HATPase_c domain-containing protein (HSP90AB1), Cavia porcellus

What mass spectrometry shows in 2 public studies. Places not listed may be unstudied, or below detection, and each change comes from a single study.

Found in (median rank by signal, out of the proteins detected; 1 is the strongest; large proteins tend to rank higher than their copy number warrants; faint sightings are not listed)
choroid: #32 of 6700 (1 study)
sclera: #46 of 6100 (1 study)
retina: #160 of 6600 (1 study)
cochlea: #670 of 1300 (1 study)